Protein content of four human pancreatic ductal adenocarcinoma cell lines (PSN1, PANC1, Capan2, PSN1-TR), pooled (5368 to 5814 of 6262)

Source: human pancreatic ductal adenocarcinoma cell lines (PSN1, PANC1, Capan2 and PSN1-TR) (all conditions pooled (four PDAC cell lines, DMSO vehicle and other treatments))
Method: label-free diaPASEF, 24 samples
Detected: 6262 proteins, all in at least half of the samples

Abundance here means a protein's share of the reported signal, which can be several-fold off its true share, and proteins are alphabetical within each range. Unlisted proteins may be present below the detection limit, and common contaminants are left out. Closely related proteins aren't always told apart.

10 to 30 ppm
AAGAB Alpha- and gamma-adaptin-binding protein p34
AAR2 Protein AAR2 homolog
ABCA1 Phospholipid-transporting ATPase ABCA1
ABCC3 ATP-binding cassette sub-family C member 3
ABHD11 sn-1-specific diacylglycerol lipase ABHD11
ACP2 Lysosomal acid phosphatase
ACP6 Lysophosphatidic acid phosphatase type 6
ADAM8 Disintegrin and metalloproteinase domain-containing protein 8
ADARB1 Double-stranded RNA-specific editase 1
ADCY3 Adenylate cyclase type 3
ADGRG1 Adhesion G-protein coupled receptor G1
AGGF1 Angiogenic factor with G patch and FHA domains 1
AJUBA LIM domain-containing protein ajuba
AKAP11 A-kinase anchor protein 11
AKAP17A A-kinase anchor protein 17A
ALDH6A1 Methylmalonate-semialdehyde/malonate-semialdehyde dehydrogenase [acylating], mitochondrial
ALG11 GDP-Man:Man(3)GlcNAc(2)-PP-Dol alpha-1,2-mannosyltransferase
ALG13 UDP-N-acetylglucosamine transferase subunit ALG13
AMN1 Protein AMN1 homolog
AMOTL2 Angiomotin-like protein 2
AMPD3 AMP deaminase 3
ANGEL2 Protein angel homolog 2
ANK3 Ankyrin-3
ANKRD11 Ankyrin repeat domain-containing protein 11
APOBEC3B DNA dC->dU-editing enzyme APOBEC-3B
APOBEC3F DNA dC->dU-editing enzyme APOBEC-3F
ARHGAP12 Rho GTPase-activating protein 12
ARHGEF16 Rho guanine nucleotide exchange factor 16
ARHGEF40 Rho guanine nucleotide exchange factor 40
ARHGEF6 Rho guanine nucleotide exchange factor 6
ASB6 Ankyrin repeat and SOCS box protein 6
ATG13 Autophagy-related protein 13
ATP1A4 Sodium/potassium-transporting ATPase subunit alpha-4
ATP7A Copper-transporting ATPase 1
ATRN Attractin
B4GALNT3 Beta-1,4-N-acetylgalactosaminyltransferase 3
BAG4 BAG family molecular chaperone regulator 4
BAP1 Ubiquitin carboxyl-terminal hydrolase BAP1
BCAM Basal cell adhesion molecule
BCAS3 BCAS3 microtubule associated cell migration factor
BCL7C B-cell CLL/lymphoma 7 protein family member C
BIRC5 Baculoviral IAP repeat-containing protein 5
BLOC1S5 Biogenesis of lysosome-related organelles complex 1 subunit 5
BRD1 Bromodomain-containing protein 1
BSDC1 BSD domain-containing protein 1
BUB1B Mitotic checkpoint serine/threonine-protein kinase BUB1 beta
C19orf25 UPF0449 protein C19orf25
C19orf47 Uncharacterized protein C19orf47
C1orf198 Uncharacterized protein C1orf198
CACTIN Splicing factor Cactin
CAMKMT Calmodulin-lysine N-methyltransferase
CASP2 Caspase-2
CCNA2 Cyclin-A2
CD99L2 CD99 antigen-like protein 2
CDCA3 Cell division cycle-associated protein 3
CDH5 Cadherin-5
CEP41 Centrosomal protein of 41 kDa
CHN1 N-chimaerin
CHPF Chondroitin sulfate synthase 2
CHTF8 Chromosome transmission fidelity protein 8 homolog
CIB1 Calcium and integrin-binding protein 1
CIZ1 Cip1-interacting zinc finger protein
CKAP2 Cytoskeleton-associated protein 2
CNNM3 Metal transporter CNNM3
CNOT6 CCR4-NOT transcription complex subunit 6
COL7A1 Collagen alpha-1(VII) chain
COMMD1 COMM domain-containing protein 1
COMMD2 COMM domain-containing protein 2
COQ3 Ubiquinone biosynthesis O-methyltransferase, mitochondrial
CORO2B Coronin-2B
COX19 Cytochrome c oxidase assembly protein COX19
CROT Peroxisomal carnitine O-octanoyltransferase
CRTC3 CREB-regulated transcription coactivator 3
CST3 Cystatin-C
CTSH Pro-cathepsin H
CXorf38 Uncharacterized protein CXorf38
CYP1B1 Cytochrome P450 1B1
CYP51A1 Lanosterol 14-alpha demethylase
DCAF5 DDB1- and CUL4-associated factor 5
DCAF6 DDB1- and CUL4-associated factor 6
DCP1B mRNA-decapping enzyme 1B
DCUN1D3 DCN1-like protein 3
DDHD2 Triacylglycerol hydrolase DDHD2
DDX11 ATP-dependent DNA helicase DDX11
DENND5B DENN domain-containing protein 5B
DEPDC1B DEP domain-containing protein 1B
DGKD Diacylglycerol kinase delta
DGKZ Diacylglycerol kinase zeta
DIP2A Disco-interacting protein 2 homolog A
DMD Dystrophin
DMXL1 DmX-like protein 1
DNAJC16 DnaJ homolog subfamily C member 16
DNMT3A DNA (cytosine-5)-methyltransferase 3A
DOK1 Docking protein 1
DPP8 Dipeptidyl peptidase 8
DTWD1 tRNA-uridine aminocarboxypropyltransferase 1
DTWD2 tRNA-uridine aminocarboxypropyltransferase 2
DUSP11 RNA/RNP complex-1-interacting phosphatase
ECD Protein ecdysoneless homolog
EDRF1 Erythroid differentiation-related factor 1
EEIG2 EEIG family member 2
EFCAB14 EF-hand calcium-binding domain-containing protein 14
EFR3A Protein EFR3 homolog A
EIF4EBP2 Eukaryotic translation initiation factor 4E-binding protein 2
EIF4ENIF1 Eukaryotic translation initiation factor 4E transporter
ELF2 ETS-related transcription factor Elf-2
ELF3 ETS-related transcription factor Elf-3
ELFN2 Protein phosphatase 1 regulatory subunit 29
ELL RNA polymerase II elongation factor ELL
ELOA Elongin-A
EMC10 ER membrane protein complex subunit 10
EPB41 Protein 4.1
EPB41L4B Band 4.1-like protein 4B
EPHB4 Ephrin type-B receptor 4
EPPK1 Epiplakin
ERAP2 Endoplasmic reticulum aminopeptidase 2
ERRFI1 ERBB receptor feedback inhibitor 1
ESS2 Splicing factor ESS-2 homolog
F3 Tissue factor
FAHD1 Oxaloacetate tautomerase FAHD1, mitochondrial
FAM111A Serine protease FAM111A
FAM117B Protein FAM117B
FAM186B Protein FAM186B
FAM20B Glycosaminoglycan xylosylkinase
FAM210A Protein FAM210A
FBH1 F-box DNA helicase 1
FBXO3 F-box only protein 3
FBXO30 F-box only protein 30
FBXO6 F-box only protein 6
FBXW9 F-box/WD repeat-containing protein 9
FDFT1 Squalene synthase
FEM1B Protein fem-1 homolog B
FEZ2 Fasciculation and elongation protein zeta-2
FGD6 FYVE, RhoGEF and PH domain-containing protein 6
FMN1 Formin-1
FMNL1 Formin-like protein 1
FNDC3A Fibronectin type-III domain-containing protein 3A
FOSL1 Fos-related antigen 1
FREM3 FRAS1-related extracellular matrix protein 3
FSAF1 40S small subunit processome assembly factor 1
GALNT1 Polypeptide N-acetylgalactosaminyltransferase 1
GALNT10 Polypeptide N-acetylgalactosaminyltransferase 10
GATA4 Transcription factor GATA-4
GATD1 Glutamine amidotransferase-like class 1 domain-containing protein 1
GCFC2 Intron Large complex component GCFC2
GGPS1 Geranylgeranyl pyrophosphate synthase
GHITM Growth hormone-inducible transmembrane protein
GK/GK3 Glycerol kinase
GLCE D-glucuronyl C5-epimerase
GLMN Glomulin
GLUL Glutamine synthetase
GM2A Ganglioside GM2 activator
GMFB Glia maturation factor beta
GNAO1 Guanine nucleotide-binding protein G(o) subunit alpha
GNPTG N-acetylglucosamine-1-phosphotransferase subunit gamma
GON4L GON-4-like protein
GPC1 Glypican-1
GPRASP2 G-protein coupled receptor-associated sorting protein 2
GSTCD Glutathione S-transferase C-terminal domain-containing protein
GTSE1 G2 and S phase-expressed protein 1
GXYLT1 Glucoside xylosyltransferase 1
H1-0 Histone H1.0
HACD2 Very-long-chain (3R)-3-hydroxyacyl-CoA dehydratase 2
HAUS1 HAUS augmin-like complex subunit 1
HELZ Probable helicase with zinc finger domain
HINT3 Adenosine 5'-monophosphoramidase HINT3
HMG20B SWI/SNF-related matrix-associated actin-dependent regulator of chromatin subfamily E member 1-related
HOMER1 Homer protein homolog 1
ICE2 Little elongation complex subunit 2
IFT122 Intraflagellar transport protein 122 homolog
IGF1R Insulin-like growth factor 1 receptor
IL6ST Interleukin-6 receptor subunit beta
INTS10 Integrator complex subunit 10
ITFG2 KICSTOR complex protein ITFG2
ITPKC Inositol-trisphosphate 3-kinase C
JADE3 Protein Jade-3
KANSL3 KAT8 regulatory NSL complex subunit 3
KAT2A Histone acetyltransferase KAT2A
KATNB1 Katanin p80 WD40 repeat-containing subunit B1
KBTBD4 Kelch repeat and BTB domain-containing protein 4
KDM5A Lysine-specific demethylase 5A
KDM6A Lysine-specific demethylase 6A
KDSR 3-ketodihydrosphingosine reductase
KIAA1217 Sickle tail protein homolog
KIF22 Kinesin-like protein KIF22
KIN DNA/RNA-binding protein KIN17
KLF13 Krueppel-like factor 13
KLHL11 Kelch-like protein 11
KLHL4 Kelch-like protein 4
KYNU Kynureninase
L3MBTL2 Lethal(3)malignant brain tumor-like protein 2
LAGE3 EKC/KEOPS complex subunit LAGE3
LIMCH1 LIM and calponin homology domains-containing protein 1
LMF2 Lipase maturation factor 2
LMTK2 Serine/threonine-protein kinase LMTK2
LRATD2 Protein LRATD2
LRCH4 Leucine-rich repeat and calponin homology domain-containing protein 4
LRRC1 Leucine-rich repeat-containing protein 1
LRRC14 Leucine-rich repeat-containing protein 14
LRRC8B Volume-regulated anion channel subunit LRRC8B
LTBP3 Latent-transforming growth factor beta-binding protein 3
LXN Latexin
LYRM7 Complex III assembly factor LYRM7
LZTFL1 Leucine zipper transcription factor-like protein 1
MAD2L1 Mitotic spindle assembly checkpoint protein MAD2A
MAGED1 Melanoma-associated antigen D1
MAK16 Protein MAK16 homolog
MALT1 Mucosa-associated lymphoid tissue lymphoma translocation protein 1
MAML1 Mastermind-like protein 1
MAPK8 Mitogen-activated protein kinase 8
MCRIP2 MAPK regulated corepressor interacting protein 2
MED13L Mediator of RNA polymerase II transcription subunit 13-like
MFN1 Mitofusin-1
MGAT5 Alpha-1,6-mannosylglycoprotein 6-beta-N-acetylglucosaminyltransferase A
MICAL3 [F-actin]-monooxygenase MICAL3
MID1IP1 Mid1-interacting protein 1
MKNK1 MAP kinase-interacting serine/threonine-protein kinase 1
MLF2 Myeloid leukemia factor 2
MMGT1 ER membrane protein complex subunit 5
MMS22L Protein MMS22-like
MOCOS Molybdenum cofactor sulfurase
MRTFA Myocardin-related transcription factor A
MSL1 Male-specific lethal 1 homolog
MSRB3 Methionine-R-sulfoxide reductase B3
MT-CO2 Cytochrome c oxidase subunit 2
MTHFSD Methenyltetrahydrofolate synthase domain-containing protein
MVB12A Multivesicular body subunit 12A
MYL6B Myosin light chain 6B
MYO5C Unconventional myosin-Vc
NAB1 NGFI-A-binding protein 1
NANP N-acylneuraminate-9-phosphatase
NBEA Neurobeachin
NCS1 Neuronal calcium sensor 1
NDRG2 Protein NDRG2
NECAP1 Adaptin ear-binding coat-associated protein 1
NEDD4L E3 ubiquitin-protein ligase NEDD4-like
NFATC3 Nuclear factor of activated T-cells, cytoplasmic 3
NFYA Nuclear transcription factor Y subunit alpha
NLRP1 NACHT, LRR and PYD domains-containing protein 1
NMNAT1 Nicotinamide/nicotinic acid mononucleotide adenylyltransferase 1
NOL12 Nucleolar protein 12
NOL3 Nucleolar protein 3
NPRL3 GATOR1 complex protein NPRL3
NR2F1 COUP transcription factor 1
NRBF2 Nuclear receptor-binding factor 2
NSMCE1 Non-structural maintenance of chromosomes element 1 homolog
NUDT16L1 Tudor-interacting repair regulator protein
NUFIP1 FMR1-interacting protein NUFIP1
NUSAP1 Nucleolar and spindle-associated protein 1
OGFOD2 2-oxoglutarate and iron-dependent oxygenase domain-containing protein 2
OSMR Oncostatin-M-specific receptor subunit beta
PACS2 Phosphofurin acidic cluster sorting protein 2
PAN3 PAN2-PAN3 deadenylation complex subunit PAN3
PANK2 Pantothenate kinase 2, mitochondrial
PARP16 Protein mono-ADP-ribosyltransferase PARP16
PARVB Beta-parvin
PDE3B cGMP-inhibited 3',5'-cyclic phosphodiesterase 3B
PDK1 [Pyruvate dehydrogenase (acetyl-transferring)] kinase isozyme 1, mitochondrial
PFKFB3 6-phosphofructo-2-kinase/fructose-2,6-bisphosphatase 3
PGR Progesterone receptor
PHACTR4 Phosphatase and actin regulator 4
PITPNM1 Membrane-associated phosphatidylinositol transfer protein 1
PKP4 Plakophilin-4
PLA2G15 Lysosomal phospholipase A and acyltransferase
PLAU Urokinase-type plasminogen activator
PLEKHD1 Pleckstrin homology domain-containing family D member 1
PNISR Arginine/serine-rich protein PNISR
POC5 Centrosomal protein POC5
POLD3 DNA polymerase delta subunit 3
POM121C Nuclear envelope pore membrane protein POM 121C
PPARG Peroxisome proliferator-activated receptor gamma
PPP1R3D Protein phosphatase 1 regulatory subunit 3D
PRDM15 PR domain zinc finger protein 15
PRKACB cAMP-dependent protein kinase catalytic subunit beta
PRKAG2 5'-AMP-activated protein kinase subunit gamma-2
PRMT9 Protein arginine N-methyltransferase 9
PROSER1 Proline and serine-rich protein 1
PROSER2 Proline and serine-rich protein 2
PRPF18 Pre-mRNA-splicing factor 18
PRTFDC1 Phosphoribosyltransferase domain-containing protein 1
PSD PH and SEC7 domain-containing protein 1
PSD3 PH and SEC7 domain-containing protein 3
PTDSS1 Phosphatidylserine synthase 1
PTEN Phosphatidylinositol 3,4,5-trisphosphate 3-phosphatase and dual-specificity protein phosphatase PTEN
PTPMT1 Phosphatidylglycerophosphatase and protein-tyrosine phosphatase 1
PUDP Pseudouridine-5'-phosphatase
PUS3 tRNA pseudouridine(38/39) synthase
PWWP2A PWWP domain-containing protein 2A
QRSL1 Glutamyl-tRNA(Gln) amidotransferase subunit A, mitochondrial
R3HCC1L Coiled-coil domain-containing protein R3HCC1L
RAB11FIP5 Rab11 family-interacting protein 5
RABEP2 Rab GTPase-binding effector protein 2
RABL3 Rab-like protein 3
RAD51C DNA repair protein RAD51 homolog 3
RAD54L2 Helicase ARIP4
RALGPS2 Ras-specific guanine nucleotide-releasing factor RalGPS2
RANBP10 Ran-binding protein 10
RAPGEF2 Rap guanine nucleotide exchange factor 2
RASA2 Ras GTPase-activating protein 2
RASEF Ras and EF-hand domain-containing protein
RBL1 Retinoblastoma-like protein 1
RBL2 Retinoblastoma-like protein 2
RBM38 RNA-binding protein 38
RBM4B RNA-binding protein 4B
RBMS2 RNA-binding motif, single-stranded-interacting protein 2
REEP6 Receptor expression-enhancing protein 6
RESF1 Retroelement silencing factor 1
RFC1 Replication factor C subunit 1
RFFL E3 ubiquitin-protein ligase rififylin
RGL2 Ral guanine nucleotide dissociation stimulator-like 2
RGPD1/RGPD2 RANBP2-like and GRIP domain-containing protein 1
RGS3 Regulator of G-protein signaling 3
RIOK2 Serine/threonine-protein kinase RIO2
RMDN2 Regulator of microtubule dynamics protein 2
RNASEH1 Ribonuclease H1
RNASEH2C Ribonuclease H2 subunit C
RNF170 E3 ubiquitin-protein ligase RNF170
RNF220 E3 ubiquitin-protein ligase RNF220
RPIA Ribose-5-phosphate isomerase
RPP14 Ribonuclease P protein subunit p14
RREB1 Ras-responsive element-binding protein 1
RRN3 RNA polymerase I-specific transcription initiation factor RRN3
RSRC1 Serine/Arginine-related protein 53
RSRC2 Arginine/serine-rich coiled-coil protein 2
RUSC1 AP-4 complex accessory subunit RUSC1
SAP30BP SAP30-binding protein
SBF2 Myotubularin-related protein 13
SBNO2 Protein strawberry notch homolog 2
SCAI Protein SCAI
SCO2 Protein SCO2 homolog, mitochondrial
SDE2 Splicing regulator SDE2
SELENOO Protein adenylyltransferase SelO, mitochondrial
SETD1A Histone-lysine N-methyltransferase SETD1A
SETX Probable helicase senataxin
SFR1 Swi5-dependent recombination DNA repair protein 1 homolog
SH2B3 SH2B adapter protein 3
SH3BP2 SH3 domain-binding protein 2
SH3D19 SH3 domain-containing protein 19
SHFL Shiftless antiviral inhibitor of ribosomal frameshifting protein
SHROOM1 Protein Shroom1
SIK3 Serine/threonine-protein kinase SIK3
SIKE1 Suppressor of IKBKE 1
SIX5 Homeobox protein SIX5
SLC12A4 Solute carrier family 12 member 4
SLC25A15 Mitochondrial ornithine transporter 1
SLC30A5 Proton-coupled zinc antiporter SLC30A5
SLC30A6 Zinc transporter 6
SLC30A7 Zinc transporter 7
SLC38A2 Sodium-coupled neutral amino acid symporter 2
SLC9A1 Sodium/hydrogen exchanger 1
SMARCD1 SWI/SNF-related matrix-associated actin-dependent regulator of chromatin subfamily D member 1
SMTNL2 Smoothelin-like protein 2
SNAP25 Synaptosomal-associated protein 25
SNX17 Sorting nexin-17
SNX30 Sorting nexin-30
SOX13 Transcription factor SOX-13
SP1 Transcription factor Sp1
SPG21 Maspardin
SPIRE1 Protein spire homolog 1
SPRY1 Protein sprouty homolog 1
SQLE Squalene monooxygenase
SRC Proto-oncogene tyrosine-protein kinase Src
SRR Serine racemase
SS18L1 Calcium-responsive transactivator
SSH1 Protein phosphatase Slingshot homolog 1
SSH2 Protein phosphatase Slingshot homolog 2
STBD1 Starch-binding domain-containing protein 1
STXBP4 Syntaxin-binding protein 4
SULF2 Extracellular sulfatase Sulf-2
SYNE3 Nesprin-3
TAB2 TGF-beta-activated kinase 1 and MAP3K7-binding protein 2
TADA3 Transcriptional adapter 3
TAF7 Transcription initiation factor TFIID subunit 7
TAF9B Transcription initiation factor TFIID subunit 9B
TANC2 Protein TANC2
TBC1D1 TBC1 domain family member 1
TBC1D10B TBC1 domain family member 10B
TCEANC2 Transcription elongation factor A N-terminal and central domain-containing protein 2
TDP1 Tyrosyl-DNA phosphodiesterase 1
TDRD3 Tudor domain-containing protein 3
TDRKH Tudor and KH domain-containing protein
TGFB1 Transforming growth factor beta-1 proprotein
THAP11 THAP domain-containing protein 11
TIMELESS Protein timeless homolog
TIMP1 Metalloproteinase inhibitor 1
TLN2 Talin-2
TMED5 Transmembrane emp24 domain-containing protein 5
TMEM120A Transmembrane protein 120A
TMEM131 Transmembrane protein 131
TOP3B DNA topoisomerase 3-beta-1
TOPBP1 DNA topoisomerase 2-binding protein 1
TPCN1 Two pore channel protein 1
TPD52L1 Tumor protein D53
TRIM3 Tripartite motif-containing protein 3
TRIM38 E3 ubiquitin-protein ligase TRIM38
TRMT2A tRNA (uracil-5-)-methyltransferase homolog A
TRMT2B tRNA (uracil-5-)-methyltransferase homolog B
TRMU Mitochondrial tRNA-specific 2-thiouridylase 1
TSC22D4 TSC22 domain family protein 4
TTC13 Tetratricopeptide repeat protein 13
TTC27 Tetratricopeptide repeat protein 27
TUBGCP6 Gamma-tubulin complex component 6
TUFT1 Tuftelin
TUT4 Terminal uridylyltransferase 4
UAP1L1 UDP-N-acetylhexosamine pyrophosphorylase-like protein 1
UBAC1 Ubiquitin-associated domain-containing protein 1
UBE2C Ubiquitin-conjugating enzyme E2 C
UBE2J1 Ubiquitin-conjugating enzyme E2 J1
UBE2J2 Ubiquitin-conjugating enzyme E2 J2
UBN1 Ubinuclein-1
UBN2 Ubinuclein-2
UBXN2B UBX domain-containing protein 2B
UBXN6 UBX domain-containing protein 6
UHRF2 E3 ubiquitin-protein ligase UHRF2
UTP11 Probable U3 small nucleolar RNA-associated protein 11
UXT Protein UXT
VEZF1 Vascular endothelial zinc finger 1
VPS13B Intermembrane lipid transfer protein VPS13B
VPS52 Vacuolar protein sorting-associated protein 52 homolog
WARS2 Tryptophan--tRNA ligase, mitochondrial
WDR41 WD repeat-containing protein 41
WDR83 WD repeat domain-containing protein 83
WIPI2 WD repeat domain phosphoinositide-interacting protein 2
XPA DNA repair protein complementing XP-A cells
XPC DNA repair protein complementing XP-C cells
XYLB Xylulose kinase
YBX2 Y-box-binding protein 2
YEATS2 YEATS domain-containing protein 2
YES1 Tyrosine-protein kinase Yes
YOD1 Ubiquitin thioesterase OTU1
ZBTB48 Zinc finger and BTB domain-containing protein 48
ZDHHC6 Palmitoyltransferase ZDHHC6
ZFAND1 AN1-type zinc finger protein 1
ZFP36L1 mRNA decay activator protein ZFP36L1
ZFP36L2 mRNA decay activator protein ZFP36L2
ZFP64 Zinc finger protein 64
ZFYVE9 Zinc finger FYVE domain-containing protein 9
ZMYM1 Zinc finger MYM-type protein 1
ZNF121 Zinc finger protein 121
ZNF280D Zinc finger protein 280D
ZNF414 Zinc finger protein 414
ZNF644 Zinc finger protein 644
ZNF691 Zinc finger protein 691
ZNF800 Zinc finger protein 800
ZNHIT1 Zinc finger HIT domain-containing protein 1
ZNHIT2 Zinc finger HIT domain-containing protein 2
ZNRF1 E3 ubiquitin-protein ligase ZNRF1